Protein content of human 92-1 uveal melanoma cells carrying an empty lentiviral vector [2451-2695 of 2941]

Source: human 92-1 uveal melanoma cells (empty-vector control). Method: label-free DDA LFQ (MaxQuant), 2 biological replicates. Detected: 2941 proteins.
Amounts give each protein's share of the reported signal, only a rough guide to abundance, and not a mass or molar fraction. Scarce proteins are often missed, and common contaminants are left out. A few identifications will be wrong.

2451. FAR1 (Fatty acyl-CoA reductase 1); 12 ppm, found in 1 of 2
2452. NKRF (NF-kappa-B-repressing factor); 12 ppm, found in 1 of 2
2453. COX6C (Cytochrome c oxidase subunit 6C); 12 ppm, found in 1 of 2
2454. SEC24A (Protein transport protein Sec24A); 12 ppm, found in 1 of 2
2455. MRPS31 (Small ribosomal subunit protein mS31); 12 ppm, found in 1 of 2
2456. POLA2 (DNA polymerase alpha subunit B); 12 ppm
2457. IL1RAP (Interleukin-1 receptor accessory protein); 12 ppm, found in 1 of 2
2458. HECTD3 (E3 ubiquitin-protein ligase HECTD3); 12 ppm, found in 1 of 2
2459. TUBGCP3 (Gamma-tubulin complex component 3); 12 ppm, found in 1 of 2
2460. MFN1 (Mitofusin-1); 11 ppm, found in 1 of 2
2461. SGPL1 (Sphingosine-1-phosphate lyase 1); 11 ppm, found in 1 of 2
2462. MRPS5 (Small ribosomal subunit protein uS5m); 11 ppm, found in 1 of 2
2463. LIN7C (Protein lin-7 homolog C); 11 ppm, found in 1 of 2
2464. DHRS1 (Dehydrogenase/reductase SDR family member 1); 11 ppm, found in 1 of 2
2465. AHCTF1 (Protein ELYS); 11 ppm, found in 1 of 2
2466. ACOT13 (Acyl-coenzyme A thioesterase 13); 11 ppm, found in 1 of 2
2467. ODR4 (Protein odr-4 homolog); 11 ppm, found in 1 of 2
2468. DNAJC19 (Mitochondrial import inner membrane translocase subunit TIM14); 11 ppm, found in 1 of 2
2469. TMEM126A (Transmembrane protein 126A); 11 ppm, found in 1 of 2
2470. SRP19 (Signal recognition particle 19 kDa protein); 11 ppm, found in 1 of 2
2471. ZFPM1 (Zinc finger protein ZFPM1); 11 ppm, found in 1 of 2
2472. COG7 (Conserved oligomeric Golgi complex subunit 7); 11 ppm, found in 1 of 2
2473. HTRA2 (Serine protease HTRA2, mitochondrial); 11 ppm, found in 1 of 2
2474. ELOVL1 (Very long chain fatty acid elongase 1); 11 ppm
2475. NRCAM (Neuronal cell adhesion molecule); 11 ppm, found in 1 of 2
2476. CENPF (Centromere protein F); 11 ppm, found in 1 of 2
2477. DHTKD1 (2-oxoadipate dehydrogenase complex component E1); 11 ppm, found in 1 of 2
2478. GTPBP10 (GTP-binding protein 10); 11 ppm, found in 1 of 2
2479. FAT1 (Protocadherin Fat 1); 11 ppm, found in 1 of 2
2480. ITGA2 (Integrin alpha-2); 11 ppm, found in 1 of 2
2481. ACSS1 (Acetyl-coenzyme A synthetase 2-like, mitochondrial); 11 ppm, found in 1 of 2
2482. MGST1 (Microsomal glutathione S-transferase 1); 11 ppm, found in 1 of 2
2483. DDX52 (Probable ATP-dependent RNA helicase DDX52); 11 ppm, found in 1 of 2
2484. CFAP20 (Cilia- and flagella-associated protein 20); 11 ppm
2485. BRCC3; 11 ppm, found in 1 of 2
2486. TSC1 (Hamartin); 11 ppm, found in 1 of 2
2487. QRSL1 (Glutamyl-tRNA(Gln) amidotransferase subunit A, mitochondrial); 11 ppm, found in 1 of 2
2488. CISD1 (CDGSH iron-sulfur domain-containing protein 1); 11 ppm, found in 1 of 2
2489. GATB (Glutamyl-tRNA(Gln) amidotransferase subunit B, mitochondrial); 11 ppm, found in 1 of 2
2490. SLC20A2 (Sodium-dependent phosphate transporter 2); 11 ppm, found in 1 of 2
2491. FASTKD5 (FAST kinase domain-containing protein 5, mitochondrial); 11 ppm, found in 1 of 2
2492. CNOT9 (CCR4-NOT transcription complex subunit 9); 11 ppm, found in 1 of 2
2493. OSBP2 (Oxysterol-binding protein 2); 11 ppm, found in 1 of 2
2494. PHAX (Phosphorylated adapter RNA export protein); 11 ppm, found in 1 of 2
2495. ATXN2 (Ataxin-2); 11 ppm, found in 1 of 2
2496. LZTFL1 (Leucine zipper transcription factor-like protein 1); 11 ppm, found in 1 of 2
2497. COQ3 (Ubiquinone biosynthesis O-methyltransferase, mitochondrial); 11 ppm, found in 1 of 2
2498. SYVN1 (E3 ubiquitin-protein ligase synoviolin); 11 ppm, found in 1 of 2
2499. ERMP1 (Endoplasmic reticulum metallopeptidase 1); 11 ppm, found in 1 of 2
2500. ZW10 (Centromere/kinetochore protein zw10 homolog); 11 ppm, found in 1 of 2
2501. ABCD1 (ATP-binding cassette sub-family D member 1); 11 ppm, found in 1 of 2
2502. ZC3H13 (Zinc finger CCCH domain-containing protein 13); 11 ppm, found in 1 of 2
2503. UBE4A (Ubiquitin conjugation factor E4 A); 11 ppm, found in 1 of 2
2504. KLC4 (Kinesin light chain 4); 10 ppm, found in 1 of 2
2505. RIOX2 (Ribosomal oxygenase 2); 10 ppm, found in 1 of 2
2506. QSOX2 (Sulfhydryl oxidase 2); 10 ppm, found in 1 of 2
2507. AGK (Acylglycerol kinase, mitochondrial); 10 ppm, found in 1 of 2
2508. SGCB (Beta-sarcoglycan); 10 ppm, found in 1 of 2
2509. LTN1 (E3 ubiquitin-protein ligase listerin); 10 ppm, found in 1 of 2
2510. PCNP (PEST proteolytic signal-containing nuclear protein); 10 ppm, found in 1 of 2
2511. PCCA (Propionyl-CoA carboxylase alpha chain, mitochondrial); 10 ppm, found in 1 of 2
2512. FOXK1 (Forkhead box protein K1); 10 ppm, found in 1 of 2
2513. AGRN (Agrin); 10 ppm, found in 1 of 2
2514. ABL2 (Tyrosine-protein kinase ABL2); 10 ppm, found in 1 of 2
2515. HDHD3 (Haloacid dehalogenase-like hydrolase domain-containing protein 3); 10 ppm, found in 1 of 2
2516. RCL1 (RNA 3'-terminal phosphate cyclase-like protein); 10 ppm, found in 1 of 2
2517. MROH1 (Maestro heat-like repeat-containing protein family member 1); 10 ppm, found in 1 of 2
2518. MESD (LRP chaperone MESD); 10 ppm, found in 1 of 2
2519. RRP15 (RRP15-like protein); 10 ppm, found in 1 of 2
2520. UFL1 (E3 UFM1-protein ligase 1); 10 ppm, found in 1 of 2
2521. SEC24D (Protein transport protein Sec24D); 10 ppm, found in 1 of 2
2522. GNAQ (Guanine nucleotide-binding protein G(q) subunit alpha); 10 ppm, found in 1 of 2
2523. MED17 (Mediator of RNA polymerase II transcription subunit 17); 10 ppm, found in 1 of 2
2524. SEPHS2 (Selenide, water dikinase 2); 10 ppm, found in 1 of 2
2525. ZYX (Zyxin); 10 ppm, found in 1 of 2
2526. MRPS25 (Small ribosomal subunit protein mS25); 10 ppm, found in 1 of 2
2527. PNPLA6 (Patatin-like phospholipase domain-containing protein 6); 10 ppm, found in 1 of 2
2528. FLYWCH2 (FLYWCH family member 2); 10 ppm, found in 1 of 2
2529. NHP2 (H/ACA ribonucleoprotein complex subunit 2); 10 ppm, found in 1 of 2
2530. PLS1 (Plastin-1); 10 ppm, found in 1 of 2
2531. ARHGAP45 (Rho GTPase-activating protein 45); 10 ppm, found in 1 of 2
2532. NOB1 (RNA-binding protein NOB1); 10 ppm, found in 1 of 2
2533. EXOC2 (Exocyst complex component 2); 9.9 ppm, found in 1 of 2
2534. KIFBP (KIF-binding protein); 9.8 ppm, found in 1 of 2
2535. EDC3 (Enhancer of mRNA-decapping protein 3); 9.8 ppm, found in 1 of 2
2536. ADO (2-aminoethanethiol dioxygenase); 9.7 ppm, found in 1 of 2
2537. CISD2 (CDGSH iron-sulfur domain-containing protein 2); 9.7 ppm, found in 1 of 2
2538. H6PD (GDH/6PGL endoplasmic bifunctional protein); 9.7 ppm, found in 1 of 2
2539. SLC29A1 (Equilibrative nucleoside transporter 1); 9.7 ppm
2540. RRAGC/RRAGD (Ras-related GTP-binding protein C); 9.6 ppm, found in 1 of 2
2541. CCNT1 (Cyclin-T1); 9.6 ppm, found in 1 of 2
2542. NECAP2 (Adaptin ear-binding coat-associated protein 2); 9.6 ppm, found in 1 of 2
2543. PVR (Poliovirus receptor); 9.6 ppm, found in 1 of 2
2544. PRPSAP1 (Phosphoribosyl pyrophosphate synthase-associated protein 1); 9.6 ppm, found in 1 of 2
2545. UPF2 (Regulator of nonsense transcripts 2); 9.5 ppm, found in 1 of 2
2546. KIDINS220 (Kinase D-interacting substrate of 220 kDa); 9.5 ppm
2547. NDUFS8 (NADH dehydrogenase [ubiquinone] iron-sulfur protein 8, mitochondrial); 9.5 ppm, found in 1 of 2
2548. MRPL58 (Large ribosomal subunit protein mL62); 9.5 ppm, found in 1 of 2
2549. POLD3 (DNA polymerase delta subunit 3); 9.5 ppm, found in 1 of 2
2550. SNX9 (Sorting nexin-9); 9.4 ppm, found in 1 of 2
2551. PHLPP1 (PH domain leucine-rich repeat-containing protein phosphatase 1); 9.4 ppm, found in 1 of 2
2552. PPP4R3A (Serine/threonine-protein phosphatase 4 regulatory subunit 3A); 9.4 ppm, found in 1 of 2
2553. NME4 (Nucleoside diphosphate kinase, mitochondrial); 9.4 ppm, found in 1 of 2
2554. THOC5 (THO complex subunit 5); 9.3 ppm, found in 1 of 2
2555. PIKFYVE (1-phosphatidylinositol 3-phosphate 5-kinase); 9.3 ppm, found in 1 of 2
2556. NIF3L1 (NIF3-like protein 1); 9.3 ppm, found in 1 of 2
2557. CMSS1 (Protein CMSS1); 9.3 ppm, found in 1 of 2
2558. DAB2 (Disabled homolog 2); 9.3 ppm, found in 1 of 2
2559. LCLAT1 (Lysocardiolipin acyltransferase 1); 9.3 ppm, found in 1 of 2
2560. CBX1 (Chromobox protein homolog 1); 9.3 ppm, found in 1 of 2
2561. TUBB2B (Tubulin beta-2B chain); 9.2 ppm, found in 1 of 2
2562. POMK (Protein O-mannose kinase); 9.2 ppm, found in 1 of 2
2563. ADD3 (Gamma-adducin); 9.1 ppm, found in 1 of 2
2564. AARSD1 (Alanyl-tRNA editing protein Aarsd1); 9 ppm, found in 1 of 2
2565. NDUFB5 (NADH dehydrogenase [ubiquinone] 1 beta subcomplex subunit 5, mitochondrial); 9 ppm, found in 1 of 2
2566. EXOSC4 (Exosome complex component RRP41); 8.9 ppm, found in 1 of 2
2567. TAOK1 (Serine/threonine-protein kinase TAO1); 8.9 ppm, found in 1 of 2
2568. SLAIN2 (SLAIN motif-containing protein 2); 8.9 ppm, found in 1 of 2
2569. ABCB10 (ATP-binding cassette sub-family B member 10, mitochondrial); 8.8 ppm, found in 1 of 2
2570. RIPOR1 (Rho family-interacting cell polarization regulator 1); 8.8 ppm
2571. PRKACB (cAMP-dependent protein kinase catalytic subunit beta); 8.8 ppm, found in 1 of 2
2572. GPX8 (Probable glutathione peroxidase 8); 8.7 ppm, found in 1 of 2
2573. PPFIBP1 (Liprin-beta-1); 8.7 ppm, found in 1 of 2
2574. INPP1 (Inositol polyphosphate 1-phosphatase); 8.6 ppm
2575. VPS52 (Vacuolar protein sorting-associated protein 52 homolog); 8.6 ppm, found in 1 of 2
2576. UBXN7 (UBX domain-containing protein 7); 8.6 ppm, found in 1 of 2
2577. PDLIM3 (PDZ and LIM domain protein 3); 8.6 ppm, found in 1 of 2
2578. SREBF1 (Sterol regulatory element-binding protein 1); 8.6 ppm, found in 1 of 2
2579. CWC27 (Spliceosome-associated protein CWC27 homolog); 8.6 ppm, found in 1 of 2
2580. KIF4A (Chromosome-associated kinesin KIF4A); 8.5 ppm, found in 1 of 2
2581. PURB (Transcriptional regulator protein Pur-beta); 8.5 ppm, found in 1 of 2
2582. CSK (Tyrosine-protein kinase CSK); 8.5 ppm, found in 1 of 2
2583. SRGAP2 (SLIT-ROBO Rho GTPase-activating protein 2); 8.5 ppm, found in 1 of 2
2584. POLG (DNA polymerase subunit gamma-1); 8.5 ppm, found in 1 of 2
2585. LRRC41 (Leucine-rich repeat-containing protein 41); 8.5 ppm, found in 1 of 2
2586. MACF1 (Microtubule actin crosslinking factor 1); 8.5 ppm, found in 1 of 2
2587. ANKRD44 (Serine/threonine-protein phosphatase 6 regulatory ankyrin repeat subunit B); 8.4 ppm, found in 1 of 2
2588. DDX49 (Probable ATP-dependent RNA helicase DDX49); 8.4 ppm, found in 1 of 2
2589. PBRM1 (Protein polybromo-1); 8.4 ppm, found in 1 of 2
2590. GSDME (Gasdermin-E); 8.4 ppm, found in 1 of 2
2591. EDNRB (Endothelin receptor type B); 8.4 ppm, found in 1 of 2
2592. SAMHD1 (Deoxynucleoside triphosphate triphosphohydrolase SAMHD1); 8.3 ppm, found in 1 of 2
2593. EIF1AD (Probable RNA-binding protein EIF1AD); 8.3 ppm, found in 1 of 2
2594. PTDSS1 (Phosphatidylserine synthase 1); 8.3 ppm, found in 1 of 2
2595. AP1S2 (AP-1 complex subunit sigma-2); 8.3 ppm, found in 1 of 2
2596. PRKCA (Protein kinase C alpha type); 8.3 ppm, found in 1 of 2
2597. NDUFS5 (NADH dehydrogenase [ubiquinone] iron-sulfur protein 5); 8.2 ppm, found in 1 of 2
2598. RABGGTB (Geranylgeranyl transferase type-2 subunit beta); 8.2 ppm, found in 1 of 2
2599. PITHD1 (PITH domain-containing protein 1); 8.1 ppm, found in 1 of 2
2600. TSEN34 (tRNA-splicing endonuclease subunit Sen34); 8.1 ppm, found in 1 of 2
2601. ELFN1 (Protein ELFN1); 8.1 ppm, found in 1 of 2
2602. PEX19 (Peroxisomal biogenesis factor 19); 8.1 ppm, found in 1 of 2
2603. TSG101 (Tumor susceptibility gene 101 protein); 8.1 ppm, found in 1 of 2
2604. RCC1L (RCC1-like G exchanging factor-like protein); 8.1 ppm, found in 1 of 2
2605. TES (Testin); 8.1 ppm, found in 1 of 2
2606. MINPP1 (Multiple inositol polyphosphate phosphatase 1); 8.1 ppm, found in 1 of 2
2607. BRI3 (Membrane protein BRI3); 8 ppm, found in 1 of 2
2608. CLIC5/CLIC6 (Chloride intracellular channel protein 5); 8 ppm, found in 1 of 2
2609. LAMB2 (Laminin subunit beta-2); 8 ppm, found in 1 of 2
2610. MTMR12 (Myotubularin-related protein 12); 8 ppm, found in 1 of 2
2611. HACL1 (2-hydroxyacyl-CoA lyase 1); 8 ppm, found in 1 of 2
2612. PML (Protein PML); 7.9 ppm, found in 1 of 2
2613. ARMC9 (LisH domain-containing protein ARMC9); 7.9 ppm, found in 1 of 2
2614. GNA11 (Guanine nucleotide-binding protein subunit alpha-11); 7.9 ppm, found in 1 of 2
2615. TCOF1 (Treacle protein); 7.9 ppm, found in 1 of 2
2616. GMPPA (Mannose-1-phosphate guanylyltransferase regulatory subunit alpha); 7.9 ppm, found in 1 of 2
2617. GPCPD1 (Glycerophosphocholine phosphodiesterase GPCPD1); 7.9 ppm, found in 1 of 2
2618. DCPS (m7GpppX diphosphatase); 7.9 ppm, found in 1 of 2
2619. STRIP1 (Striatin-interacting protein 1); 7.8 ppm, found in 1 of 2
2620. GNPAT (Dihydroxyacetone phosphate acyltransferase); 7.8 ppm, found in 1 of 2
2621. SMAD5/SMAD1 (Mothers against decapentaplegic homolog 5); 7.8 ppm, found in 1 of 2
2622. DLG1 (Disks large homolog 1); 7.8 ppm, found in 1 of 2
2623. ATP7A (Copper-transporting ATPase 1); 7.8 ppm, found in 1 of 2
2624. TFB2M (Dimethyladenosine transferase 2, mitochondrial); 7.8 ppm, found in 1 of 2
2625. ESYT2 (Extended synaptotagmin-2); 7.7 ppm, found in 1 of 2
2626. SMG1 (Serine/threonine-protein kinase SMG1); 7.7 ppm, found in 1 of 2
2627. LYPLAL1 (Lysophospholipase-like protein 1); 7.7 ppm, found in 1 of 2
2628. STXBP3 (Syntaxin-binding protein 3); 7.7 ppm, found in 1 of 2
2629. GINS4 (DNA replication complex GINS protein SLD5); 7.7 ppm, found in 1 of 2
2630. THOC6 (THO complex subunit 6); 7.7 ppm, found in 1 of 2
2631. SF3B5 (Splicing factor 3B subunit 5); 7.7 ppm, found in 1 of 2
2632. PTRH2 (Peptidyl-tRNA hydrolase 2, mitochondrial); 7.7 ppm, found in 1 of 2
2633. USP25 (Ubiquitin carboxyl-terminal hydrolase 25); 7.7 ppm, found in 1 of 2
2634. MRPL19 (Large ribosomal subunit protein bL19m); 7.7 ppm, found in 1 of 2
2635. PAXBP1 (PAX3- and PAX7-binding protein 1); 7.7 ppm, found in 1 of 2
2636. OAS3 (2'-5'-oligoadenylate synthase 3); 7.6 ppm, found in 1 of 2
2637. HCCS (Holocytochrome c-type synthase); 7.6 ppm, found in 1 of 2
2638. ERI1 (3'-5' exoribonuclease 1); 7.6 ppm, found in 1 of 2
2639. ZPR1 (Zinc finger protein ZPR1); 7.6 ppm, found in 1 of 2
2640. CYP27A1 (Sterol 26-hydroxylase, mitochondrial); 7.6 ppm, found in 1 of 2
2641. IPO8 (Importin-8); 7.5 ppm, found in 1 of 2
2642. RASGRP3 (Ras guanyl-releasing protein 3); 7.5 ppm, found in 1 of 2
2643. GSTM2 (Glutathione S-transferase Mu 2); 7.5 ppm, found in 1 of 2
2644. UFSP2 (Ufm1-specific protease 2); 7.5 ppm, found in 1 of 2
2645. RGPD3 (RanBP2-like and GRIP domain-containing protein 3); 7.5 ppm, found in 1 of 2
2646. GNAI3 (Guanine nucleotide-binding protein G(i) subunit alpha-3); 7.4 ppm, found in 1 of 2
2647. UBE3C (Ubiquitin-protein ligase E3C); 7.4 ppm, found in 1 of 2
2648. WASF2 (Actin-binding protein WASF2); 7.4 ppm, found in 1 of 2
2649. ZNF384 (Zinc finger protein 384); 7.4 ppm, found in 1 of 2
2650. DHX38 (Pre-mRNA-splicing factor ATP-dependent RNA helicase PRP16); 7.4 ppm, found in 1 of 2
2651. TRIM2 (Tripartite motif-containing protein 2); 7.4 ppm, found in 1 of 2
2652. OGFOD1 (Prolyl 3-hydroxylase OGFOD1); 7.4 ppm, found in 1 of 2
2653. LPIN1 (Phosphatidate phosphatase LPIN1); 7.3 ppm, found in 1 of 2
2654. ERAL1 (GTPase Era, mitochondrial); 7.3 ppm, found in 1 of 2
2655. TRIP10 (Cdc42-interacting protein 4); 7.3 ppm, found in 1 of 2
2656. DRG2 (Developmentally-regulated GTP-binding protein 2); 7.3 ppm, found in 1 of 2
2657. AUP1 (Lipid droplet-regulating VLDL assembly factor AUP1); 7.3 ppm, found in 1 of 2
2658. TRMT1L (tRNA (guanine(27)-N(2))-dimethyltransferase); 7.3 ppm, found in 1 of 2
2659. CDC42BPA (Serine/threonine-protein kinase MRCK alpha); 7.2 ppm, found in 1 of 2
2660. LUZP1 (Leucine zipper protein 1); 7.2 ppm, found in 1 of 2
2661. ANKRD17 (Ankyrin repeat domain-containing protein 17); 7.2 ppm, found in 1 of 2
2662. FLRT2 (Leucine-rich repeat transmembrane protein FLRT2); 7.2 ppm, found in 1 of 2
2663. MAN1B1 (Endoplasmic reticulum mannosyl-oligosaccharide 1,2-alpha-mannosidase); 7.2 ppm, found in 1 of 2
2664. NUFIP2 (FMR1-interacting protein NUFIP2); 7.2 ppm, found in 1 of 2
2665. WAPL (Wings apart-like protein homolog); 7.2 ppm, found in 1 of 2
2666. CUL5 (Cullin-5); 7.2 ppm, found in 1 of 2
2667. ZCCHC3 (Zinc finger CCHC domain-containing protein 3); 7.2 ppm, found in 1 of 2
2668. ELF1 (ETS-related transcription factor Elf-1); 7.1 ppm, found in 1 of 2
2669. PFKFB2 (6-phosphofructo-2-kinase/fructose-2,6-bisphosphatase 2); 7.1 ppm, found in 1 of 2
2670. ARIH2 (E3 ubiquitin-protein ligase ARIH2); 7.1 ppm, found in 1 of 2
2671. ZFAND5 (AN1-type zinc finger protein 5); 7.1 ppm, found in 1 of 2
2672. OSBPL9 (Oxysterol-binding protein-related protein 9); 7 ppm, found in 1 of 2
2673. DEF6 (Differentially expressed in FDCP 6 homolog); 7 ppm, found in 1 of 2
2674. TP53RK (EKC/KEOPS complex subunit TP53RK); 7 ppm, found in 1 of 2
2675. SGCD (Delta-sarcoglycan); 7 ppm, found in 1 of 2
2676. NDUFA6 (NADH dehydrogenase [ubiquinone] 1 alpha subcomplex subunit 6); 7 ppm, found in 1 of 2
2677. ARF6 (ADP-ribosylation factor 6); 6.9 ppm, found in 1 of 2
2678. COQ8A (Atypical kinase COQ8A, mitochondrial); 6.9 ppm, found in 1 of 2
2679. RMDN1 (Regulator of microtubule dynamics protein 1); 6.8 ppm, found in 1 of 2
2680. MRPS11 (Small ribosomal subunit protein uS11m); 6.8 ppm, found in 1 of 2
2681. TBK1 (Serine/threonine-protein kinase TBK1); 6.8 ppm, found in 1 of 2
2682. UCHL3 (Ubiquitin carboxyl-terminal hydrolase isozyme L3); 6.7 ppm, found in 1 of 2
2683. NR4A3 (Nuclear receptor subfamily 4 group A member 3); 6.7 ppm, found in 1 of 2
2684. PIK3R4 (Phosphoinositide 3-kinase regulatory subunit 4); 6.7 ppm, found in 1 of 2
2685. MARS2 (Methionine--tRNA ligase, mitochondrial); 6.7 ppm, found in 1 of 2
2686. SCLY (Selenocysteine lyase); 6.7 ppm, found in 1 of 2
2687. SLC5A6 (Sodium-dependent multivitamin transporter); 6.7 ppm, found in 1 of 2
2688. SLC25A22 (Mitochondrial glutamate carrier 1); 6.7 ppm, found in 1 of 2
2689. ARHGEF1 (Rho guanine nucleotide exchange factor 1); 6.6 ppm, found in 1 of 2
2690. PSMB8 (Proteasome subunit beta type-8); 6.6 ppm, found in 1 of 2
2691. AKT1 (RAC-alpha serine/threonine-protein kinase); 6.6 ppm, found in 1 of 2
2692. MCAT (Malonyl-CoA-acyl carrier protein transacylase, mitochondrial); 6.6 ppm, found in 1 of 2
2693. SLC27A1 (Long-chain fatty acid transport protein 1); 6.6 ppm, found in 1 of 2
2694. SEPTIN3 (Neuronal-specific septin-3); 6.6 ppm, found in 1 of 2
2695. SUPT4H1 (Transcription elongation factor SPT4); 6.6 ppm, found in 1 of 2